si:dkeyp-77h1.4 (Si:dkeyp-77h1.4) in Danio rerio [A0A8M3AQD6]

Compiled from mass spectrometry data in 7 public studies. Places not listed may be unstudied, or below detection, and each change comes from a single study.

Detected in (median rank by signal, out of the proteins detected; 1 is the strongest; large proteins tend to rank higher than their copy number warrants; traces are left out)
tectum and habenula [no. 220 of 720 (1 study)]
eye [no. 500 of 2700 (1 study)]
telencephalon [no. 290 of 700 (1 study)]
medulla oblongata [no. 360 of 580 (1 study)]
larva [no. 1900 of 6000 (1 study)]
larval trunk [no. 2400 of 5700 (1 study)]
ventricle [no. 3300 of 5000 (1 study)]
embryo [no. 4600 of 7700 (1 study)]

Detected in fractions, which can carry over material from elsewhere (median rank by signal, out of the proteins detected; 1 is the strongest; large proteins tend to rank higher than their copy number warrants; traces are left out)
brain, myelin [no. 75 of 480 (1 study)]
retina photoreceptors, outer segments [no. 180 of 1000 (1 study)]